== CASP8AP2 – CASP8-associated protein 2 in Homo sapiens [Q9UKL3] ==

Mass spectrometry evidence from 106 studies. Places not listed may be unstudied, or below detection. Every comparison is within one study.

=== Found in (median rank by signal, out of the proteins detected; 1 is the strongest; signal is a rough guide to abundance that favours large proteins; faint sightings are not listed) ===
MAST109 cells — #740 of 8700 (1 study)
Mast97 cells — #840 of 8700 (1 study)
KCNR cells — #940 of 8700 (1 study)
SiHa cells — #420 of 1400 (1 study)
C-33 A cells — #520 of 1400 (1 study)
decidua — #650 of 1900 (1 study)
urinary bladder — #870 of 1600 (1 study)
heart left ventricle — #1500 of 2500 (1 study)
D283 Med cells — #2800 of 9600 (1 study)
CD4+ T cells — #2600 of 7700 (1 study)
RC-K8 cells — #2700 of 7800 (1 study)
PANC-1 cells — #2900 of 8200 (2 studies, 1800 to 3900)
skeletal muscle fibers — #1800 of 3200 (1 study)
OCI-Ly1 cells — #3000 of 7900 (1 study)
MDA-MB-468 cells — #3700 of 11000 (1 study)
iPSC-derived endothelial cells — #3000 of 6700 (1 study)
NCI-H929 cells — #3900 of 8500 (1 study)
NALM-6 cells — #3900 of 8100 (1 study)
MDA-MB-231 cells — #3700 of 7000 (2 studies, 3000 to 4400)
U2OS cells — #3900 of 7800 (2 studies, 2900 to 4900)
KM12L4a cells — #3300 of 5600 (1 study)
iPSC-derived cardiac cells — #3700 of 6800 (1 study)
THP-1 cells — #3800 of 7100 (1 study)
SEM cells — #4200 of 8100 (1 study)
HepG2 cells — #4200 of 7900 (2 studies, 3900 to 4400)
HaCaT cells (Homo sapiens with Human alphaherpesvirus 1) — #3800 of 6600 (1 study)
HaCaT cells — #3800 of 6600 (1 study)
OVCAR-8 cells — #3900 of 6600 (1 study)
Merkel cell carcinoma xenograft tumor (Homo sapiens with Mus musculus) — #4900 of 11000 (1 study)
NCI-H1568 cells — #4200 of 7200 (1 study)
JJN-3 cells — #4600 of 8400 (1 study)
embryoid bodies — #4900 of 9500 (1 study)
K562 cells — #4600 of 8200 (2 studies, 4400 to 4900)
cultured breast cell line — #4300 of 6900 (1 study)
U937 cells — #4500 of 7300 (1 study)
LS180 cells — #5500 of 11000 (1 study)
induced pluripotent stem cells — #5000 of 8700 (2 studies, 4900 to 5100)
KBM-7 cells — #4700 of 7500 (1 study)
SUM159PT cells — #4700 of 7200 (1 study)
Flp-In T-REx 293 cells — #5000 of 8300 (1 study)
HFFF-TERT fibroblasts (Homo sapiens with human cytomegalovirus) — #4700 of 7300 (1 study)
MD55A3 cells — #4900 of 7700 (1 study)
MM.1S cells — #5100 of 8300 (1 study)
HEK293 cells — #5600 of 8900 (3 studies, 4300 to 6100)
Huh7 cells — #6200 of 11000 (1 study)
HCT116 cells — #5500 of 8400 (4 studies, 3800 to 5600)
SNU-C5 cells — #5400 of 8000 (1 study)
SNU-C5 cells (Homo sapiens with Escherichia coli) — #5800 of 9100 (1 study)
1321N1 cells — #6400 of 11000 (1 study)
embryonic stem cells — #5800 of 8900 (1 study)
HT-1080 cells — #5600 of 8200 (1 study)
A375 cells — #5900 of 9000 (1 study)
SK-MEL-28 cells — #7500 of 11000 (1 study)

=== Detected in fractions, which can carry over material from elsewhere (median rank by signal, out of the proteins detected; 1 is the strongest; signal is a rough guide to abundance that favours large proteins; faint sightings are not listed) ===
T47D cells, mitochondria — #330 of 2100 (1 study)
Huh7 cells, nucleus — #650 of 4200 (1 study)
HEK293 cells, chromatin — #1200 of 4500 (1 study)

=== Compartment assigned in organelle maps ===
nucleoplasm — HEK293 cells
nucleus — HEK293 cells

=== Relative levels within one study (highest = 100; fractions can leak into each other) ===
HUVEC 100, iPSC-derived endothelial cells 82, induced pluripotent stem cells 15
fractions of neural stem cells: nucleus 100, whole 37, cytosol 28
T47D cells mitochondria 100, MCF-12F cells mitochondria 22, MDA-MB-231 cells mitochondria 4
fractions of HEK293T cells: microsomes 100, SEC61b-positive ER membrane vesicles 52, whole 48

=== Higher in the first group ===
human ASC/TERT1 adipose-derived mesenchymal stem cells carrying an empty vector; osteogenic induction for 14 days vs growth medium (day 0), mock control cells: 1.7-fold (n=3)
primary B cells isolated from human peripheral blood and cultured; EBV infection (4 days) vs uninfected: 2.7-fold (n=3)
primary B cells isolated from human peripheral blood and cultured; EBV infection (7 days) vs uninfected: 2-fold (n=3)
primary B cells isolated from human peripheral blood and cultured; EBV infection (14 days) vs uninfected: 1.4-fold (n=3)
FACS-sorted erythroid cells from in vitro differentiation of human CD34+ hematopoietic stem and progenitor cells; polychromatophilic stage vs late basophilic stage: 1.5-fold (n=4)
human HEK293T cells; chronic heat stress 39 °C for 1 day vs 37 °C, wild type: 1.7-fold (n=3)
human HEK293T cells; MG132 vs DMSO in complete medium: 1.8-fold (n=4)
human HFFF-TERT fibroblasts; MG132 (from 2 h after infection) vs no MG132, in vaccinia virus infection at 12 h: 1.5-fold (n=3)
human HMC3 microglial cells; Torin2 (24 h) vs DMSO: 1.9-fold (n=3)
human IMR90 lung fibroblasts; 8 uM Bortezomib (4 h) vs untreated, proliferative cells: 1.6-fold (n=4)
human iPSC-derived endothelial cells vs human induced pluripotent stem cells; iPSC-derived endothelial cells (day 21) vs undifferentiated iPSCs: 5.4-fold (n=3)
early-stage non-small cell lung cancer tumours; large cell neuroendocrine carcinoma vs adenocarcinoma: 2.2-fold (n=10)
human OCI-Ly8 diffuse large B cell lymphoma cells; DOT1L inhibitor plus EZH2 inhibitor vs DMSO: 2.2-fold (n=4)
human induced pluripotent stem cell-derived retinal pigment epithelium monolayers; 48 h after enzymatic dissociation vs undissociated monolayer: 2.5-fold (n=3)

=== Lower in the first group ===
human A431 epidermoid carcinoma cells; gefitinib (48 h) vs untreated, both with control siRNA: 1.3-fold (n=3)
cultured human cells; covalent PIN1 inhibitor CL41 vs DMSO: 1.6-fold (n=2)
embryoid bodies differentiated from human HS980 embryonic stem cells vs human HS980 embryonic stem cells; embryoid body differentiation vs undifferentiated stem cells: 1.8-fold (n=3)
human HCC827 lung adenocarcinoma cells; gefitinib-resistant HCC827/GR vs parental HCC827: quantified only in HCC827 parental (n=3)
human HEK293 cells; COX6B1 knockout vs wild type: quantified only in Wild type (n=3)
human HEK293T cells; cysteine-free medium vs complete medium (24 h): 2.5-fold (n=4)
human HEK293T cells; 10-fold excess cysteine vs complete medium (24 h): 1.6-fold (n=4)
proliferative early-passage human IMR90 lung fibroblasts; DMAG-17 (3 days) vs untreated: quantified only in untreated (n=3)
proliferative early-passage human IMR90 lung fibroblasts; serum starvation (0.01% FBS, 1 day) vs complete medium: quantified only in untreated (n=3)
human IMR90 lung fibroblasts; replicative senescence vs proliferative, both treated with 8 uM Bortezomib for 4 h: 1.6-fold (n=4)
induced hepatocytes differentiated from human iPSCs in culture vs human induced pluripotent stem cells; induced hepatocytes vs iPSCs, both control: quantified only in iPSC control (n=5)
H9 human embryonic stem cells differentiating into induced neurons by NGN2 induction; day 1 vs day 0 of neuronal differentiation: 1.4-fold (n=2)
H9 human embryonic stem cells differentiating into induced neurons by NGN2 induction; day 2 vs day 0 of neuronal differentiation: 1.5-fold (n=2)
human iPSC-derived cells carrying doxycycline-inducible NGN2, cultured feeder-free; day 7 of neuronal induction vs undifferentiated iPSCs: quantified only in iPSC (n=3)
human iPSC-derived cells carrying doxycycline-inducible NGN2, cultured feeder-free; day 14 of neuronal induction vs undifferentiated iPSCs: quantified only in iPSC (n=3)
immortalized human KM155C25 skeletal muscle satellite cells; differentiation day 1 (24 h) vs proliferating myoblasts (day -1): 1.9-fold (n=3)
immortalized human KM155C25 skeletal muscle satellite cells; differentiation day 2 (48 h) vs proliferating myoblasts (day -1): 2.1-fold (n=3)
immortalized human KM155C25 skeletal muscle satellite cells; differentiation day 3 (72 h) vs proliferating myoblasts (day -1): 2.5-fold (n=3)
immortalized human KM155C25 skeletal muscle satellite cells; differentiation day 4 (96 h) vs proliferating myoblasts (day -1): 2.5-fold (n=3)
human MCF7 breast cancer cells; STARD7 shRNA knockdown vs control shRNA: 1.5-fold (n=3)
human MDA-MB-231 breast cancer cells; palbociclib (7 days) vs DMSO, in serum-containing medium: 2.3-fold (n=2)
human MDA-MB-231 breast cancer cells; palbociclib (7 days) vs DMSO, serum-free medium for the last 24 h: 2.5-fold (n=3)
human MM.1S multiple myeloma cells; palbociclib (24 h) vs DMSO: 1.7-fold (n=2)
human MM.1S multiple myeloma cells; YKL-06-102 (24 h) vs DMSO: 1.7-fold (n=2)
human NB1 neuroblastoma cells; ALKAL2 with lorlatinib vs ALKAL2 alone, 24 h: 1.9-fold (n=2)
human NCI-H1944 lung adenocarcinoma cells; IFN-γ (48 h) vs no IFN-γ, both with PTP4A1 siRNA: 1.3-fold (n=3)
human NCI-H660 cells; compound T (48 h) vs DMSO: 1.5-fold (n=3)
human OCI-Ly18 diffuse large B cell lymphoma cells; DOT1L inhibitor plus EZH2 inhibitor vs DMSO: 2.3-fold (n=4)
human PaTu-8902 pancreatic cancer cells; 5 uM brequinar (7 days) vs DMSO: 1.4-fold (n=3)
human PaTu-8988T pancreatic cancer cells; 5 uM brequinar (24 h) vs DMSO: 1.8-fold (n=3)
human induced pluripotent stem cell-derived retinal pigment epithelium monolayers; 12 h after enzymatic dissociation vs undissociated monolayer: 1.7-fold (n=3)
human SH-SY5Y neuroblastoma cells; differentiation for 10 days vs undifferentiated, wild type: quantified only in WT undifferentiated (n=3)
human SW1222 colorectal cancer cells; hypoxia vs normoxia, both at pH 6.4: 4.3-fold (n=3)
human SW1222 colorectal cancer cells; acidic pH 6.4 vs pH 7.4, both in hypoxia: 3.6-fold (n=3)

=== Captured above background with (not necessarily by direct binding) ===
anti-p62 immunoprecipitates from human A549 cells vs IgG control immunoprecipitates from human A549 cells; p62 pull-down vs IgG control, untreated cells: 7.4-fold (n=4)
streptavidin BioID pull-downs from human HEK293 T-REx Flp-In cells; BirA*-CAPAM pull-down vs BirA* alone: 3.5-fold (n=3)
anti-IGF2BP3 or control IgG immunoprecipitates from human HCT116 cells; anti-IGF2BP3 pull-down with RNase wash vs control IgG, DMSO vehicle: quantified only in IGF2BP3 DMSO RNase (n=3)
pull-downs from the nuclear fraction of DSP-crosslinked human HEK293-F cells; anti-CCT3 IP vs mock IgG IP, nuclear fraction: quantified only in nucleus CCT3 (n=4)
streptavidin pull-downs from human HEK293T cells transiently expressing BirA* fusion proteins; BirA*-LSD1 pull-down vs BirA*-NLS: 14-fold (n=3)
streptavidin pull-downs from human HEK293T cells transiently expressing BirA* fusion proteins; HDAC1-BirA* pull-down vs BirA*-NLS: 11-fold (n=3)
streptavidin pull-downs from human HEK293T cells transiently expressing BirA* fusion proteins; BirA*-CoREST1 pull-down vs BirA*-NLS: 91-fold (n=3)
streptavidin pull-downs from human HEK293T cells transiently expressing BirA* fusion proteins; BirA*-PHF21A pull-down vs BirA*-NLS: 25-fold (n=3)
streptavidin pull-downs from human HEK293T (Flp-In T-REx 293) cells with tetracycline-induced expression of the biotin ligase BirA*, grown with biotin; PSMA4-BirA* pull-down vs BirA* alone: 6.3-fold (n=4)
streptavidin pull-downs of APEX2-labelled proteins from doxycycline-induced human HEK293T cells expressing APEX2 fusion constructs; TTP zinc-finger mutant-APEX2 pull-down vs GFP-APEX2 control: 2.9-fold (n=3)
anti-FLAG pull-downs from human HEK293T cells; NUDT5-3xFlag pull-down vs untagged control pull-down: 2.2-fold (n=3, technical repeats)
anti-FLAG pull-downs from human HEK293T cells; NUDT5 Y74F-3xFlag pull-down vs untagged control pull-down: 2.2-fold (n=3, technical repeats)
anti-GFP pull-downs from nuclear extracts of human K562 cells; GFP-LSD1 pull-down vs control pull-down: 4.7-fold (n=3)
BioID proximity-labelled proteins from human T-REx HEK293 cells; NS5 BioID vs negative control: 12-fold (n=4)
immunoprecipitates from human U2OS cells; anti-SUMO2/3 IP vs control IgG IP, in SENP3 knockout cells: quantified only in KO SUMO2/3 IP (n=3)
streptavidin pull-downs from human U2OS Flp-In T-REx cells expressing TurboID fusions, induced with tetracycline for 24 h; TurboID-TAp53γ pull-down vs TurboID alone: 2.1-fold (n=3)
streptavidin pull-downs from human U2OS Flp-In T-REx cells expressing TurboID fusions, induced with tetracycline for 24 h; TurboID-Δ133p53α pull-down vs TurboID alone: 3-fold (n=3)
streptavidin pull-downs from human U2OS Flp-In T-REx cells expressing TurboID fusions, induced with tetracycline for 24 h; TurboID-Δ133p53β pull-down vs TurboID alone: 3.3-fold (n=3)

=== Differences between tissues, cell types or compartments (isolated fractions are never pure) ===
human HEK293T cells expressing cleavable epitope-tagged SEC61b; microsomes vs cell lysate: 2-fold higher (n=3)
Homo sapiens; HUVECs vs iPSCs: 6.4-fold higher (n=3)
human neural stem cells; nucleus vs whole cell input: 2.3-fold higher (n=4)
human neural stem cells; nucleus vs cytosol: 3-fold higher (n=4)

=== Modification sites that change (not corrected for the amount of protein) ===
K1165 acetylation (Q9UKL3): human HAP1 cells; MS-275 (3 µM, 24 h) vs untreated: 1.4-fold lower (n=3)
K1165 acetylation (Q9UKL3): human HAP1 cells; HDAC3 knockout with catalytically inactive HDAC3 vs wild type: 1.8-fold higher (n=3)
K1212 acetylation (Q9UKL3): human HAP1 cells; MS-275 (3 µM, 6 h) vs untreated: 1.4-fold lower (n=3)
K1212 acetylation (Q9UKL3): human HAP1 cells; MS-275 (3 µM, 24 h) vs untreated: 1.4-fold lower (n=3)
K1212 acetylation (Q9UKL3): human HAP1 cells; HDAC3 knockout with catalytically inactive HDAC3 vs wild type: 2-fold higher (n=3)
K1343 acetylation (Q9UKL3): human HAP1 cells; MS-275 (3 µM, 6 h) vs untreated: 1.4-fold lower (n=3)
K1343 acetylation (Q9UKL3): human HAP1 cells; MS-275 (3 µM, 24 h) vs untreated: 2.1-fold lower (n=3)
K1427 acetylation (Q9UKL3): human HAP1 cells; HDAC3 knockout with catalytically inactive HDAC3 vs wild type: 1.5-fold higher (n=3)
K341 acetylation (Q9UKL3): human HAP1 cells; MS-275 (3 µM, 24 h) vs untreated: 1.6-fold lower (n=3)
S1161 phosphorylation (Q9UKL3): human PANC-1 pancreatic carcinoma cells; vvDD-IL2 vaccinia virus infection vs mock: 1.5-fold higher (n=4)
S1161 phosphorylation (Q9UKL3): human pancreatic ductal adenocarcinoma cells; copanlisib (24 h) vs vehicle control (24 h): 1.9-fold lower (n=3)
S1161 phosphorylation (Q9UKL3): human pancreatic ductal adenocarcinoma cells; copanlisib plus subasumstat (24 h) vs vehicle control (24 h): 2-fold lower (n=3)
S1253 phosphorylation (Q9UKL3): human PANC-1 pancreatic carcinoma cells; vvDD-IL2 vaccinia virus infection vs mock: 2.1-fold higher (n=4)
S1278 phosphorylation (Q9UKL3): human BT-474 cells; 10% serum (10 min) vs untreated: 2.8-fold higher (n=4)
S1278 phosphorylation (Q9UKL3): human DLD-1 cells; 10% serum (10 min) vs untreated: 1.7-fold higher (n=4)
S1327 phosphorylation (Q9UKL3): human HaCaT cells; 10% serum (10 min) vs untreated: 9.2-fold higher (n=4)
S1327 phosphorylation (Q9UKL3): human PANC-1 pancreatic carcinoma cells; vvDD-IL2 vaccinia virus infection vs mock: 1.7-fold higher (n=4)
S1327 phosphorylation (Q9UKL3): human RPE-1 retinal pigment epithelial cells; DYRK1A(WT)-SFB overexpression vs parental: 2.3-fold lower (n=4)
S1327 phosphorylation (Q9UKL3): human RPE-1 retinal pigment epithelial cells; kinase-dead DYRK1A(K188R)-SFB vs wild-type DYRK1A-SFB overexpression: 2.3-fold higher (n=4)
S1368 phosphorylation (Q9UKL3): human DLD-1 cells; 10% serum (10 min) vs untreated: 2.2-fold lower (n=4)
S1380 phosphorylation (Q9UKL3): human PANC-1 pancreatic carcinoma cells; vvDD-IL2 vaccinia virus infection vs mock: 1.8-fold higher (n=4)
S1448 phosphorylation (Q9UKL3): human HaCaT cells; 10% serum (10 min) vs untreated: 7-fold lower (n=4)
S1537 phosphorylation (Q9UKL3): human HaCaT cells; 10% serum (10 min) vs untreated: 2.9-fold higher (n=4)
S1537 phosphorylation (Q9UKL3): human Jurkat T cells; activation for 6 h vs unstimulated: 1.7-fold lower (n=3)
S168 phosphorylation (Q9UKL3): human PANC-1 pancreatic carcinoma cells; vvDD-IL2 vaccinia virus infection vs mock: 1.5-fold higher (n=4)
S168 phosphorylation (Q9UKL3): human pancreatic ductal adenocarcinoma cells; copanlisib (24 h) vs vehicle control (24 h): 1.8-fold lower (n=3)
S168 phosphorylation (Q9UKL3): human pancreatic ductal adenocarcinoma cells; copanlisib plus subasumstat (24 h) vs vehicle control (24 h): 1.7-fold lower (n=3)
S567 phosphorylation (Q9UKL3): human cardiac myocytes (HCM) in culture; 10% serum (10 min) vs untreated: 2.3-fold lower (n=4)
S567 phosphorylation (Q9UKL3): human MIA PaCa-2 pancreatic cancer cells; MRTX1257 (24 h) vs DMSO: 2.9-fold lower (n=4)
S567 phosphorylation (Q9UKL3): human PANC-1 pancreatic carcinoma cells; vvDD-IL2 vaccinia virus infection vs mock: 1.3-fold lower (n=4)
S567 phosphorylation (Q9UKL3): human pancreatic ductal adenocarcinoma cells; copanlisib (24 h) vs vehicle control (24 h): 3-fold lower (n=3)
S567 phosphorylation (Q9UKL3): human pancreatic ductal adenocarcinoma cells; copanlisib plus subasumstat (24 h) vs vehicle control (24 h): 3.1-fold lower (n=3)
S567 phosphorylation (Q9UKL3): human retinal pigment epithelial cells; USP7 inhibitor (2 h) vs untreated: 1.6-fold lower (n=3)
S567 phosphorylation (Q9UKL3): human retinal pigment epithelial cells; USP7 inhibitor (4 h) vs untreated: 1.7-fold lower (n=2)
S567 phosphorylation (Q9UKL3): human RPE1 epithelial cells; DYRK1B-SFB overexpression (doxycycline, 36 h) vs DYRK1B control line: 2-fold lower (n=2)
S567 phosphorylation (Q9UKL3): human RPE-1 retinal pigment epithelial cells; DYRK1A(WT)-SFB overexpression vs parental: 3.6-fold lower (n=4)
S567 phosphorylation (Q9UKL3): human RPE-1 retinal pigment epithelial cells; kinase-dead DYRK1A(K188R)-SFB vs wild-type DYRK1A-SFB overexpression: 3.2-fold higher (n=4)
S567 phosphorylation (Q9UKL3): human pluripotent stem cells differentiating into cerebral organoids; 8 days vs 0 min of differentiation: 1.5-fold lower (n=4)
S567 phosphorylation (Q9UKL3): human SW-480 colorectal adenocarcinoma cells; LB-100 (4 µM, 12 h) vs untreated: 1.8-fold lower (n=4)
S658 phosphorylation (Q9UKL3): human BT-474 cells; 10% serum (10 min) vs untreated: 3.8-fold higher (n=4)
S658 phosphorylation (Q9UKL3): human D425 medulloblastoma cells; Prostetin (250 nM, 1 h) vs DMSO, both stimulated with bFGF: 1.4-fold lower (n=3)
S658 phosphorylation (Q9UKL3): human HaCaT cells; 10% serum (10 min) vs untreated: 46-fold higher (n=4)
S875 phosphorylation (Q9UKL3): human OVCAR5 ovarian cancer cells; cisplatin for 24 h vs untreated, V5 control cells: quantified only in V5 untreated (n=4)
S875 phosphorylation (Q9UKL3): human SW-480 colorectal adenocarcinoma cells; LB-100 (4 µM, 12 h) vs untreated: 2.5-fold lower (n=4)
S940 phosphorylation (Q9UKL3): human pluripotent stem cells differentiating into cerebral organoids; 8 days vs 0 min of differentiation: 1.3-fold lower (n=4)
S940 phosphorylation (Q9UKL3): human U251 glioblastoma cells; 10 µM ALGERNON (72 h) vs untreated: 1.7-fold higher (n=4)
T1261 phosphorylation (Q9UKL3): human NCI-H358 lung cancer cells; MRTX1257 (24 h) vs DMSO: 1.4-fold lower (n=4)
T1261 phosphorylation (Q9UKL3): human PANC-1 pancreatic carcinoma cells; vvDD-IL2 vaccinia virus infection vs mock: 1.3-fold lower (n=4)
T1340 phosphorylation (Q9UKL3): human MIA PaCa-2 pancreatic cancer cells; MRTX1257 (24 h) vs DMSO: 3-fold lower (n=4)
T1340 phosphorylation (Q9UKL3): human PANC-1 pancreatic carcinoma cells; vvDD-IL2 vaccinia virus infection vs mock: 1.9-fold lower (n=4)
T1340 phosphorylation (Q9UKL3): human pancreatic ductal adenocarcinoma cells; copanlisib (24 h) vs vehicle control (24 h): 3.1-fold lower (n=3)
T1340 phosphorylation (Q9UKL3): human pancreatic ductal adenocarcinoma cells; copanlisib plus subasumstat (24 h) vs vehicle control (24 h): 3.1-fold lower (n=3)
T1549 and/or T1552 phosphorylation (Q9UKL3): human RPE-1 retinal pigment epithelial cells; DYRK1A(WT)-SFB overexpression vs parental: 1.9-fold lower (n=4)
T1549 and/or T1552 phosphorylation (Q9UKL3): human RPE-1 retinal pigment epithelial cells; kinase-dead DYRK1A(K188R)-SFB vs wild-type DYRK1A-SFB overexpression: 1.8-fold higher (n=4)
T565 phosphorylation (Q9UKL3): human pancreatic ductal adenocarcinoma cells; copanlisib (24 h) vs vehicle control (24 h): 2.6-fold lower (n=3)
T565 phosphorylation (Q9UKL3): human pancreatic ductal adenocarcinoma cells; copanlisib plus subasumstat (24 h) vs vehicle control (24 h): 2.9-fold lower (n=3)
T793 phosphorylation (Q9UKL3): human PANC-1 pancreatic carcinoma cells; vvDD-IL2 vaccinia virus infection vs mock: 1.4-fold lower (n=4)